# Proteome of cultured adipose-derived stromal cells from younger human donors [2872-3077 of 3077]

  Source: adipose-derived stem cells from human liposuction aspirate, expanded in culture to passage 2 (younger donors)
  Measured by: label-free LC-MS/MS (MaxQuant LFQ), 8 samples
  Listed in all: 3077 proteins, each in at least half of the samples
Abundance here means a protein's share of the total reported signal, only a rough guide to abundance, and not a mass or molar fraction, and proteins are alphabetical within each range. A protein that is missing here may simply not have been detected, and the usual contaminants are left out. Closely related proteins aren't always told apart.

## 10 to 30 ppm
  ABLIM3
  AOC3
  BNIP2
  C19orf25
  COL18A1
  DCAF7
  DNMT1
  EXOC6B
  FECH
  HYCC1
  IMP4
  INTS13
  KRI1
  MAD1L1
  MBD2
  MICU2
  MZT2B/MZT2A
  NDUFB3
  NDUFB8
  NT5C
  PACS1
  PDE4DIP
  POLE3
  POLR1G
  PPWD1
  PREPL
  PTPN14
  RABL6
  SLC12A2
  SLC4A1AP
  STRIP1
  STXBP5
  TCP11L1
  TOM1L2
  TRIM56
  TRIP10
  UBE3A
  VKORC1L1
  VPS25

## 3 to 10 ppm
  ACOT8
  ALDH4A1
  ALG5
  ANAPC7
  APOBEC3B
  ARHGAP24
  ARID1A
  ARIH1
  ARL2BP
  ARMC8
  ASH2L
  ATP13A3
  BDH2
  C1GALT1C1
  CASP4
  CASP7
  CCM2
  CFAP20
  CHAMP1
  CHST3
  CKS1B
  CLASP1
  CMTM6
  CNOT11
  CNTNAP1
  COG2
  COG3
  COG6
  COL15A1
  COMMD10
  COMMD6
  CSRP2
  CYTH3
  DDI2
  DENND10/DENND10P1
  DERL1
  DIMT1
  DIS3
  DNAAF10
  DNAJB6
  DNAJC2
  DNAJC5
  DNPH1
  DOCK1
  DOHH
  EED
  EHBP1L1
  EPS8L2
  ERCC6L
  ERI3
  EXOC3
  EXOC4
  EXOC8
  EXOSC3
  FAM136A
  FAM180A
  FYTTD1
  GATAD2B
  GEMIN7
  GLMN
  GOLGA1
  GPR107
  GPR89B/GPR89A
  GSK3B
  GTF2E2
  HAX1
  HDHD2
  HEATR3
  INTS14
  INTS3
  ITCH
  JAM3
  KCMF1
  KCTD5
  KEAP1
  KIRREL1
  KRT8
  MAGED1
  MAIP1
  MAN1A2
  MCCC2
  MED23
  MICALL1
  MRFAP1
  MRI1
  MSRB3
  MSTO1
  MVB12A
  NDE1
  NEU1
  NFKB2
  NFYC
  NUBP1
  NUDT16
  OCRL
  OGFOD1
  OSBPL11
  PANK4
  PARN
  PDLIM3
  PHIP
  PIGU
  PIK3C2A
  PIP4K2C
  PIP5K1C
  PKN1
  PLCG1
  POGLUT2
  POLD1
  POLR2J/POLR2J2/POLR2J3
  PPP1R10
  PPP2R5C
  PRKG1
  PRPSAP2
  PTGFRN
  PTGIS
  PTPN9
  PUS1
  RAPH1
  RBM26
  RBM5
  REPS1
  RIOK3
  RPRD1A
  RRP8
  SAFB2
  SAMHD1
  SASH1
  SCAF8
  SCPEP1
  SH2D4A
  SLC25A10
  SLC25A20
  SLC44A1
  SMG9
  SNAPIN
  SRGAP2/SRGAP2C
  SSU72
  STIM1
  STK25
  SYDE1
  SYMPK
  TBC1D10B
  THBS2
  THOC1
  THOC7
  THYN1
  TMTC3
  TRAPPC6B
  TRNT1
  UBE4B
  UPF2
  USP16
  USP4
  USP8
  VPS36
  VPS37A
  WARS2
  WDR74
  XPO4
  YES1
  ZC3H7A
  ZCCHC8
  ZNF281
  ZNF638
  ZPR1

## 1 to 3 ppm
  NSUN5